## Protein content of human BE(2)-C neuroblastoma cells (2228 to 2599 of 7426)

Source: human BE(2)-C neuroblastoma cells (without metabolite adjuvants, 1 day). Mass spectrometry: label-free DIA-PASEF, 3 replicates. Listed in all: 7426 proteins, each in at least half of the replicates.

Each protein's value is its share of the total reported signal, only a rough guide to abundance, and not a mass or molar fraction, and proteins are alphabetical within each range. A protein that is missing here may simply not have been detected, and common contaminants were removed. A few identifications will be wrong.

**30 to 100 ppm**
gene	accession	name
AAMDC	Q9H7C9	Mth938 domain-containing protein
AARSD1	Q9BTE6	Alanyl-tRNA editing protein Aarsd1
ABCD3	P28288	ATP-binding cassette sub-family D member 3
ABT1	Q9ULW3	Activator of basal transcription 1
ACADSB	P45954	Short/branched chain specific acyl-CoA dehydrogenase, mitochondrial
ACOX1	Q15067	Peroxisomal acyl-coenzyme A oxidase 1
ACP2	P11117	Lysosomal acid phosphatase
ACSL1	P33121	Long-chain-fatty-acid--CoA ligase 1
ACTN2	P35609	Alpha-actinin-2
AGPAT5	Q9NUQ2	1-acyl-sn-glycerol-3-phosphate acyltransferase epsilon
AGPS	O00116	Alkyldihydroxyacetonephosphate synthase, peroxisomal
AHCYL2	Q96HN2	Adenosylhomocysteinase 3
ALDH5A1	P51649	Succinate-semialdehyde dehydrogenase, mitochondrial
ANAPC7	Q9UJX3	Anaphase-promoting complex subunit 7
ANGEL2	Q5VTE6	Protein angel homolog 2
ANK3	Q12955	Ankyrin-3
ANP32E	Q9BTT0	Acidic leucine-rich nuclear phosphoprotein 32 family member E
AP3B1	O00203	AP-3 complex subunit beta-1
AP3B2	Q13367	AP-3 complex subunit beta-2
AP3D1	O14617	AP-3 complex subunit delta-1
AP3M1	Q9Y2T2	AP-3 complex subunit mu-1
APLP2	Q06481	Amyloid beta precursor like protein 2
ARMC1	Q9NVT9	Armadillo repeat-containing protein 1
ARMC6	Q6NXE6	Armadillo repeat-containing protein 6
ASH2L	Q9UBL3	Set1/Ash2 histone methyltransferase complex subunit ASH2
ATL2	Q8NHH9	Atlastin-2
ATP2C1	P98194	Calcium-transporting ATPase type 2C member 1
ATXN2	Q99700	Ataxin-2
C11orf96	Q7Z7L8	Uncharacterized protein C11orf96
CAB39	Q9Y376	Calcium-binding protein 39
CARS2	Q9HA77	Probable cysteine--tRNA ligase, mitochondrial
CD2BP2	O95400	CD2 antigen cytoplasmic tail-binding protein 2
CD44	P16070	CD44 antigen
CDC23	Q9UJX2	Cell division cycle protein 23 homolog
CEP44	Q9C0F1	Centrosomal protein of 44 kDa
CFDP1	Q9UEE9	Craniofacial development protein 1
CHAMP1	Q96JM3	Chromosome alignment-maintaining phosphoprotein 1
CHCHD2	Q9Y6H1	Coiled-coil-helix-coiled-coil-helix domain-containing protein 2
CHCHD6	Q9BRQ6	MICOS complex subunit MIC25
CHKA	P35790	Choline kinase alpha
CHMP2A	O43633	Charged multivesicular body protein 2a
CHMP4B	Q9H444	Charged multivesicular body protein 4b
CHP1	Q99653	Calcineurin B homologous protein 1
CHRNA3	P32297	Neuronal acetylcholine receptor subunit alpha-3
CKS1B	P61024	Cyclin-dependent kinases regulatory subunit 1
CLGN	O14967	Calmegin
CLPTM1L	Q96KA5	Lipid scramblase CLPTM1L
CLUH	O75153	Clustered mitochondria protein homolog
CMSS1	Q9BQ75	Protein CMSS1
CNP	P09543	2',3'-cyclic-nucleotide 3'-phosphodiesterase
CNPY3	Q9BT09	Protein canopy homolog 3
CNTNAP1	P78357	Contactin-associated protein 1
COPE	O14579	Coatomer subunit epsilon
CORO1A	P31146	Coronin-1A
CORO7	P57737	Coronin-7
CPS1	P31327	Carbamoyl-phosphate synthase [ammonia], mitochondrial
CPSF2	Q9P2I0	Cleavage and polyadenylation specificity factor subunit 2
CREB1	P16220	Cyclic AMP-responsive element-binding protein 1
CRNKL1	Q9BZJ0	Crooked neck-like protein 1
CTSA	P10619	Lysosomal protective protein
CUL2	Q13617	Cullin-2
CUL4A	Q13619	Cullin-4A
CUL5	Q93034	Cullin-5
CWC15	Q9P013	Spliceosome-associated protein CWC15 homolog
CYC1	P08574	Cytochrome c1, heme protein, mitochondrial
DCAKD	Q8WVC6	Dephospho-CoA kinase domain-containing protein
DCTN1	Q14203	Dynactin subunit 1
DCTN4	Q9UJW0	Dynactin subunit 4
DCUN1D5	Q9BTE7	DCN1-like protein 5
DDR2	Q16832	Discoidin domain-containing receptor 2
DEGS1	O15121	Sphingolipid delta(4)-desaturase DES1
DHTKD1	Q96HY7	2-oxoadipate dehydrogenase complex component E1
DHX37	Q8IY37	Probable ATP-dependent RNA helicase DHX37
DHX38	Q92620	Pre-mRNA-splicing factor ATP-dependent RNA helicase PRP16
DIDO1	Q9BTC0	Death-inducer obliterator 1
DIMT1	Q9UNQ2	Dimethyladenosine transferase
DLGAP5	Q15398	Disks large-associated protein 5
DNAAF5	Q86Y56	Dynein axonemal assembly factor 5
DNAJC13	O75165	DnaJ homolog subfamily C member 13
DNAJC8	O75937	DnaJ homolog subfamily C member 8
DNAJC9	Q8WXX5	DnaJ homolog subfamily C member 9
DNPEP	Q9ULA0	Aspartyl aminopeptidase
DPAGT1	Q9H3H5	UDP-N-acetylglucosamine--dolichyl-phosphate N-acetylglucosaminephosphotransferase
DPCD	Q9BVM2	Protein DPCD
DR1	Q01658	Protein Dr1
DUS3L	Q96G46	tRNA-dihydrouridine(47) synthase [NAD(P)(+)]-like
DYNC1LI1	Q9Y6G9	Cytoplasmic dynein 1 light intermediate chain 1
ECPAS	Q5VYK3	Proteasome adapter and scaffold protein ECM29
EEFSEC	P57772	Selenocysteine-specific elongation factor
EI24	O14681	Etoposide-induced protein 2.4 homolog
ELOVL5	Q9NYP7	Very long chain fatty acid elongase 5
EMC4	Q5J8M3	ER membrane protein complex subunit 4
EMC6	Q9BV81	ER membrane protein complex subunit 6
EMC8	O43402	ER membrane protein complex subunit 8
ENDOD1	O94919	Endonuclease domain-containing 1 protein
EPS15L1	Q9UBC2	Epidermal growth factor receptor substrate 15-like 1
ERGIC2	Q96RQ1	Endoplasmic reticulum-Golgi intermediate compartment protein 2
ERGIC3	Q9Y282	Endoplasmic reticulum-Golgi intermediate compartment protein 3
ERLIN1	O75477	Erlin-1
ETFDH	Q16134	Electron transfer flavoprotein-ubiquinone oxidoreductase, mitochondrial
EXOSC1	Q9Y3B2	Exosome complex component CSL4
FAM3C	Q92520	Protein FAM3C
FAM98A	Q8NCA5	Protein FAM98A
FASTKD2	Q9NYY8	FAST kinase domain-containing protein 2, mitochondrial
FCF1	Q9Y324	rRNA-processing protein FCF1 homolog
FDFT1	P37268	Squalene synthase
FKBP7	Q9Y680	Peptidyl-prolyl cis-trans isomerase FKBP7
FNTA	P49354	Protein farnesyltransferase/geranylgeranyltransferase type-1 subunit alpha
FTH1	P02794	Ferritin heavy chain
FYN	P06241	Tyrosine-protein kinase Fyn
GABARAPL2	P60520	Gamma-aminobutyric acid receptor-associated protein-like 2
GATAD2B	Q8WXI9	Transcriptional repressor p66-beta
GATB	O75879	Glutamyl-tRNA(Gln) amidotransferase subunit B, mitochondrial
GET4	Q7L5D6	Golgi to ER traffic protein 4 homolog
GLA	P06280	Alpha-galactosidase A
GLB1	P16278	Beta-galactosidase
GLUL	P15104	Glutamine synthetase
GMPR	P36959	GMP reductase 1
GNAI1	P63096	Guanine nucleotide-binding protein G(i) subunit alpha-1
GOLPH3	Q9H4A6	Golgi phosphoprotein 3
GPATCH4	Q5T3I0	G patch domain-containing protein 4
GPHN	Q9NQX3	Gephyrin
GPX1	P07203	Glutathione peroxidase 1
GRK2	P25098	Beta-adrenergic receptor kinase 1
GRK3	P35626	G protein-coupled receptor kinase 3
GTF3C4	Q9UKN8	General transcription factor 3C polypeptide 4
GTSE1	Q9NYZ3	G2 and S phase-expressed protein 1
HAND1	O96004	Heart- and neural crest derivatives-expressed protein 1
HAX1	O00165	HCLS1-associated protein X-1
HDGFL3	Q9Y3E1	Hepatoma-derived growth factor-related protein 3
HELLS	Q9NRZ9	Lymphoid-specific helicase
HGH1	Q9BTY7	Protein HGH1 homolog
HGS	O14964	Hepatocyte growth factor-regulated tyrosine kinase substrate
HIKESHI	Q53FT3	Protein Hikeshi
HRAS	P01112	GTPase HRas
HSDL1	Q3SXM5	Inactive hydroxysteroid dehydrogenase-like protein 1
HSDL2	Q6YN16	Hydroxysteroid dehydrogenase-like protein 2
HUWE1	Q7Z6Z7	E3 ubiquitin-protein ligase HUWE1
IDI1	Q13907	Isopentenyl-diphosphate Delta-isomerase 1
IFIT5	Q13325	Interferon-induced protein with tetratricopeptide repeats 5
IGF1R	P08069	Insulin-like growth factor 1 receptor
IGFBP7	Q16270	Insulin-like growth factor-binding protein 7
ILVBL	A1L0T0	2-hydroxyacyl-CoA lyase 2
IRF2BPL	Q9H1B7	Probable E3 ubiquitin-protein ligase IRF2BPL
IRGQ	Q8WZA9	Immunity-related GTPase family Q protein
IST1	P53990	IST1 homolog
ISYNA1	Q9NPH2	Inositol-3-phosphate synthase 1
ITM2B	Q9Y287	Integral membrane protein 2B
ITPK1	Q13572	Inositol-tetrakisphosphate 1-kinase
KIDINS220	Q9ULH0	Kinase D-interacting substrate of 220 kDa
KIF1B	O60333	Kinesin-like protein KIF1B
KIF5C	O60282	Kinesin heavy chain isoform 5C
KIFBP	Q96EK5	KIF-binding protein
KPNA4	O00629	Importin subunit alpha-3
KPNA6	O60684	Importin subunit alpha-7
L2HGDH	Q9H9P8	L-2-hydroxyglutarate dehydrogenase, mitochondrial
LAMP5	Q9UJQ1	Lysosome-associated membrane glycoprotein 5
LIN28B	Q6ZN17	Protein lin-28 homolog B
LIN7C	Q9NUP9	Protein lin-7 homolog C
LNPEP	Q9UIQ6	Leucyl-cystinyl aminopeptidase
LPCAT1	Q8NF37	Lysophosphatidylcholine acyltransferase 1
LRPAP1	P30533	Alpha-2-macroglobulin receptor-associated protein
LRRC40	Q9H9A6	Leucine-rich repeat-containing protein 40
LRRC57	Q8N9N7	Leucine-rich repeat-containing protein 57
LYPLAL1	Q5VWZ2	Lysophospholipase-like protein 1
LYSMD2	Q8IV50	LysM and putative peptidoglycan-binding domain-containing protein 2
MAGED2	Q9UNF1	Melanoma-associated antigen D2
MAP9	Q49MG5	Microtubule-associated protein 9
MAPK14	Q16539	Mitogen-activated protein kinase 14
MARCHF5	Q9NX47	E3 ubiquitin-protein ligase MARCHF5
MBNL3	Q9NUK0	Muscleblind-like protein 3
MCAT	Q8IVS2	Malonyl-CoA-acyl carrier protein transacylase, mitochondrial
MCRIP1	C9JLW8	Mapk-regulated corepressor-interacting protein 1
MECP2	P51608	Methyl-CpG-binding protein 2
MEMO1	Q9Y316	Protein MEMO1
METTL1	Q9UBP6	tRNA (guanine-N(7)-)-methyltransferase
MIA3	Q5JRA6	Transport and Golgi organization protein 1 homolog
MICAL1	Q8TDZ2	[F-actin]-monooxygenase MICAL1
MIPEP	Q99797	Mitochondrial intermediate peptidase
MOB4	Q9Y3A3	MOB-like protein phocein
MORF4L1	Q9UBU8	Mortality factor 4-like protein 1
MPHOSPH10	O00566	U3 small nucleolar ribonucleoprotein protein MPP10
MRM3	Q9HC36	rRNA methyltransferase 3, mitochondrial
MRPL2	Q5T653	Large ribosomal subunit protein uL2m
MRPL42	Q9Y6G3	Large ribosomal subunit protein mL42
MRPS14	O60783	Small ribosomal subunit protein uS14m
MRPS18B	Q9Y676	Small ribosomal subunit protein mS40
MRPS21	P82921	Small ribosomal subunit protein bS21m
MRPS35	P82673	Small ribosomal subunit protein mS35
MRPS5	P82675	Small ribosomal subunit protein uS5m
MRPS6	P82932	Small ribosomal subunit protein bS6m
MSH6	P52701	DNA mismatch repair protein Msh6
NCAPG	Q9BPX3	Condensin complex subunit 3
NCKAP1	Q9Y2A7	Nck-associated protein 1
NECAP1	Q8NC96	Adaptin ear-binding coat-associated protein 1
NEMP1	O14524	Nuclear envelope integral membrane protein 1
NFIB	O00712	Nuclear factor 1 B-type
NFS1	Q9Y697	Cysteine desulfurase
NGDN	Q8NEJ9	Neuroguidin
NHSL2	Q5HYW2	NHS-like protein 2
NMD3	Q96D46	60S ribosomal export protein NMD3
NME4	O00746	Nucleoside diphosphate kinase, mitochondrial
NOC3L	Q8WTT2	Nucleolar complex protein 3 homolog
NUCB2	P80303	Nucleobindin-2
NUDCD2	Q8WVJ2	NudC domain-containing protein 2
NUDT11	Q96G61	Diphosphoinositol polyphosphate phosphohydrolase 3-beta
NUDT3	O95989	Diphosphoinositol polyphosphate phosphohydrolase 1
NUDT4	Q9NZJ9	Diphosphoinositol polyphosphate phosphohydrolase 2
NUDT9	Q9BW91	ADP-ribose pyrophosphatase, mitochondrial
NUMB	P49757	Protein numb homolog
NUP188	Q5SRE5	Nucleoporin NUP188
NUP37	Q8NFH4	Nucleoporin Nup37
NUP43	Q8NFH3	Nucleoporin Nup43
NUP62	P37198	Nuclear pore glycoprotein p62
OGFOD1	Q8N543	Prolyl 3-hydroxylase OGFOD1
OSBPL8	Q9BZF1	Oxysterol-binding protein-related protein 8
PACSIN2	Q9UNF0	Protein kinase C and casein kinase substrate in neurons protein 2
PAPSS1	O43252	Bifunctional 3'-phosphoadenosine 5'-phosphosulfate synthase 1
PARP2	Q9UGN5	Poly [ADP-ribose] polymerase 2
PBDC1	Q9BVG4	Protein PBDC1
PCCB	P05166	Propionyl-CoA carboxylase beta chain, mitochondrial
PDCD10	Q9BUL8	Programmed cell death protein 10
PDHX	O00330	Pyruvate dehydrogenase protein X component, mitochondrial
PDIA5	Q14554	Protein disulfide-isomerase A5
PDPR	Q8NCN5	Pyruvate dehydrogenase phosphatase regulatory subunit, mitochondrial
PDS5A	Q29RF7	Sister chromatid cohesion protein PDS5 homolog A
PDS5B	Q9NTI5	Sister chromatid cohesion protein PDS5 homolog B
PGM2	Q96G03	Phosphopentomutase
PHIP	Q8WWQ0	PH-interacting protein
PIGK	Q92643	GPI-anchor transamidase
PIP4P2	Q8N4L2	Type 2 phosphatidylinositol 4,5-bisphosphate 4-phosphatase
PLBD2	Q8NHP8	Putative phospholipase B-like 2
PLPBP	O94903	Pyridoxal phosphate homeostasis protein
PLRG1	O43660	Pleiotropic regulator 1
PNPO	Q9NVS9	Pyridoxine-5'-phosphate oxidase
POGLUT1	Q8NBL1	Protein O-glucosyltransferase 1
POLR1B	Q9H9Y6	DNA-directed RNA polymerase I subunit RPA2
POLR2B	P30876	DNA-directed RNA polymerase II subunit RPB2
POLR2L	P62875	DNA-directed RNA polymerases I, II, and III subunit RPABC5
PPHLN1	Q8NEY8	Periphilin-1
PPID	Q08752	Peptidyl-prolyl cis-trans isomerase D
PPIE	Q9UNP9	Peptidyl-prolyl cis-trans isomerase E
PPP1R12A	O14974	Protein phosphatase 1 regulatory subunit 12A
PPT2	Q9UMR5	Lysosomal thioesterase PPT2
PRC1	O43663	Protein regulator of cytokinesis 1
PRKAA1	Q13131	5'-AMP-activated protein kinase catalytic subunit alpha-1
PRKACB	P22694	cAMP-dependent protein kinase catalytic subunit beta
PRKAR2B	P31323	cAMP-dependent protein kinase type II-beta regulatory subunit
PRKCA	P17252	Protein kinase C alpha type
PRRC1	Q96M27	Protein PRRC1
PRRC2A	P48634	Protein PRRC2A
PRRC2C	Q9Y520	Protein PRRC2C
PRTFDC1	Q9NRG1	Phosphoribosyltransferase domain-containing protein 1
PRXL2A	Q9BRX8	Peroxiredoxin-like 2A
PSMF1	Q92530	Proteasome inhibitor PI31 subunit
PVR	P15151	Poliovirus receptor
QPRT	Q15274	Nicotinate-nucleotide pyrophosphorylase [carboxylating]
QSOX2	Q6ZRP7	Sulfhydryl oxidase 2
RAB13	P51153	Ras-related protein Rab-13
RAB33A	Q14088	Ras-related protein Rab-33A
RAB3A	P20336	Ras-related protein Rab-3A
RAB4A	P20338	Ras-related protein Rab-4A
RABL3	Q5HYI8	Rab-like protein 3
RACGAP1	Q9H0H5	Rac GTPase-activating protein 1
RB1	P06400	Retinoblastoma-associated protein
RBBP5	Q15291	Retinoblastoma-binding protein 5
RBFOX3	A6NFN3	RNA binding protein fox-1 homolog 3
RBM15	Q96T37	RNA-binding protein 15
RBM17	Q96I25	Splicing factor 45
RBM22	Q9NW64	Pre-mRNA-splicing factor RBM22
RDH14	Q9HBH5	Retinol dehydrogenase 14
RFC3	P40938	Replication factor C subunit 3
RIOX2	Q8IUF8	Ribosomal oxygenase 2
RMND1	Q9NWS8	Required for meiotic nuclear division protein 1 homolog
RNF2	Q99496	E3 ubiquitin-protein ligase RING2
RNF40	O75150	E3 ubiquitin-protein ligase BRE1B
RNMT	O43148	mRNA cap guanine-N(7) methyltransferase
RPL22L1	Q6P5R6	Ribosomal protein eL22-like
RPP30	P78346	Ribonuclease P protein subunit p30
RPP38	P78345	Ribonuclease P protein subunit p38
RRAGD	Q9NQL2	Ras-related GTP-binding protein D
RTCA	O00442	RNA 3'-terminal phosphate cyclase
RUFY1	Q96T51	RUN and FYVE domain-containing protein 1
SARS2	Q9NP81	Serine--tRNA ligase, mitochondrial
SCO2	O43819	Protein SCO2 homolog, mitochondrial
SCPEP1	Q9HB40	Retinoid-inducible serine carboxypeptidase
SCRIB	Q14160	Protein scribble homolog
SDAD1	Q9NVU7	Protein SDA1 homolog
SDHC	Q99643	Succinate dehydrogenase cytochrome b560 subunit, mitochondrial
SEC16A	O15027	Protein transport protein Sec16A
SEC24D	O94855	Protein transport protein Sec24D
SEH1L	Q96EE3	Nucleoporin SEH1
SELENOF	O60613	Selenoprotein F
SELENOT	P62341	Thioredoxin reductase-like selenoprotein T
SEPTIN8	Q92599	Septin-8
SERPINB8	P50452	Serpin B8
SEZ6L2	Q6UXD5	Seizure 6-like protein 2
SFXN3	Q9BWM7	Sideroflexin-3
SH3GLB2	Q9NR46	Endophilin-B2
SKIC2	Q15477	Superkiller complex protein 2
SKIC3	Q6PGP7	Superkiller complex protein 3
SLC25A15	Q9Y619	Mitochondrial ornithine transporter 1
SLC25A36	Q96CQ1	Solute carrier family 25 member 36
SLC25A46	Q96AG3	Mitochondrial outer membrane protein SLC25A46
SLC27A4	Q6P1M0	Long-chain fatty acid transport protein 4
SLC2A1	P11166	Solute carrier family 2, facilitated glucose transporter member 1
SLC30A1	Q9Y6M5	Proton-coupled zinc antiporter SLC30A1
SLC31A1	O15431	High affinity copper uptake protein 1
SLC35A4	L0R6Q1	SLC35A4 upstream open reading frame protein
SLC39A10	Q9ULF5	Zinc transporter ZIP10
SMN1	Q16637	Survival motor neuron protein
SMPD4	Q9NXE4	Sphingomyelin phosphodiesterase 4
SNRPGP15	A8MWD9	Putative small nuclear ribonucleoprotein G-like protein 15
SNX27	Q96L92	Sorting nexin-27
SPAG9	O60271	C-Jun-amino-terminal kinase-interacting protein 4
SPOUT1	Q5T280	28S rRNA (uridine-N(3))-methyltransferase
SPTLC1	O15269	Serine palmitoyltransferase 1
STAG2	Q8N3U4	Cohesin subunit SA-2
STK24	Q9Y6E0	Serine/threonine-protein kinase 24
STX18	Q9P2W9	Syntaxin-18
SV2A	Q7L0J3	Synaptic vesicle glycoprotein 2A
SYMPK	Q92797	Symplekin
SYNJ2BP	P57105	Synaptojanin-2-binding protein
TBC1D4	O60343	TBC1 domain family member 4
TBL2	Q9Y4P3	Transducin beta-like protein 2
TFAP2B	Q92481	Transcription factor AP-2-beta
THOC6	Q86W42	THO complex subunit 6
TIMM10	P62072	Mitochondrial import inner membrane translocase subunit Tim10
TIMM22	Q9Y584	Mitochondrial import inner membrane translocase subunit Tim22
TLE4	Q04727	Transducin-like enhancer protein 4
TMED1	Q13445	Transmembrane emp24 domain-containing protein 1
TMED3	Q9Y3Q3	Transmembrane emp24 domain-containing protein 3
TMEM192	Q8IY95	Transmembrane protein 192
TMOD3	Q9NYL9	Tropomodulin-3
TNRC18	O15417	Trinucleotide repeat-containing gene 18 protein
TOX4	O94842	TOX high mobility group box family member 4
TRAM1	Q15629	Translocating chain-associated membrane protein 1
TRMT1	Q9NXH9	tRNA (guanine(26)-N(2))-dimethyltransferase
TRNT1	Q96Q11	CCA tRNA nucleotidyltransferase 1, mitochondrial
TTYH3	Q9C0H2	Protein tweety homolog 3
TWF1	Q12792	Twinfilin-1
TXN2	Q99757	Thioredoxin, mitochondrial
UBA6	A0AVT1	Ubiquitin-like modifier-activating enzyme 6
UBAP2	Q5T6F2	Ubiquitin-associated protein 2
UBE2E1	P51965	Ubiquitin-conjugating enzyme E2 E1
UBE2O	Q9C0C9	(E3-independent) E2 ubiquitin-conjugating enzyme
UBE2S	Q16763	Ubiquitin-conjugating enzyme E2 S
UBL5	Q9BZL1	Ubiquitin-like protein 5
UBQLN2	Q9UHD9	Ubiquilin-2
UBQLN4	Q9NRR5	Ubiquilin-4
UBXN1	Q04323	UBX domain-containing protein 1
URB2	Q14146	Unhealthy ribosome biogenesis protein 2 homolog
USP1	O94782	Ubiquitin carboxyl-terminal hydrolase 1
USP15	Q9Y4E8	Ubiquitin carboxyl-terminal hydrolase 15
USP9X	Q93008	Ubiquitin carboxyl-terminal hydrolase 9X
UTP11	Q9Y3A2	Probable U3 small nucleolar RNA-associated protein 11
UTP14A	Q9BVJ6	U3 small nucleolar RNA-associated protein 14 homolog A
VPS26B	Q4G0F5	Vacuolar protein sorting-associated protein 26B
VPS33A	Q96AX1	Vacuolar protein sorting-associated protein 33A
VPS36	Q86VN1	Vacuolar protein-sorting-associated protein 36
VWA8	A3KMH1	von Willebrand factor A domain-containing protein 8
WDR74	Q6RFH5	WD repeat-containing protein 74
WNK1	Q9H4A3	Serine/threonine-protein kinase WNK1
YIF1A	O95070	Protein YIF1A
YTHDF3	Q7Z739	YTH domain-containing family protein 3
ZC3H11A	O75152	Zinc finger CCCH domain-containing protein 11A
ZC3H15	Q8WU90	Zinc finger CCCH domain-containing protein 15
ZC3H18	Q86VM9	Zinc finger CCCH domain-containing protein 18
ZFR	Q96KR1	Zinc finger RNA-binding protein
ZNF318	Q5VUA4	Zinc finger protein 318
ZPR1	O75312	Zinc finger protein ZPR1
ZRANB2	O95218	Zinc finger Ran-binding domain-containing protein 2